SCO4246 (Gp5/Type VI secretion system Vgr protein OB-fold domain-containing protein), Streptomyces coelicolor

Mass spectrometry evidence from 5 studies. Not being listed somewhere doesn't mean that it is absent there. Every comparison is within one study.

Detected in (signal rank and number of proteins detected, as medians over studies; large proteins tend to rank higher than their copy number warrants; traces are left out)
cultured cells [#530 of 1700 (3 studies, 460 to 930)]

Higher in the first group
65 h vs 33 h after inoculation (after vs before phosphate depletion), in mycelium of Streptomyces coelicolor M1152 from batch fermentations: 2.7× (n=3)
strain 2H1A vs wild type, in Streptomyces coelicolor colonies grown on SFM agar: 2.7× (n=3)
strain 2H1I vs wild type, in Streptomyces coelicolor colonies grown on SFM agar: 5.2× (n=3)
strain 8H1B vs wild type, in Streptomyces coelicolor colonies grown on SFM agar: 4.1× (n=3)
strain 9H1A vs wild type, in Streptomyces coelicolor colonies grown on SFM agar: 4.7× (n=3)
strain 9H1B vs wild type, in Streptomyces coelicolor colonies grown on SFM agar: 3.4× (n=3)

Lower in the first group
M1152 vs M145 at 33 h after inoculation, in mycelium of Streptomyces coelicolor M1152 from batch fermentations vs mycelium of Streptomyces coelicolor M145 from batch fermentations: 5× (n=3)
wblC deletion vs wild type, both treated with tetracycline, in 70S ribosome fractions from Streptomyces coelicolor A3(2) wblC deletion mutant cells vs 70S ribosome fractions from wild-type Streptomyces coelicolor A3(2) cells: 2.3× (n=4)
atrA overexpression vs empty vector, both in scbA deletion strain, 27 h, in Streptomyces coelicolor A3(2) scbA deletion strains grown on solid 79NG medium: 2.8× (n=3)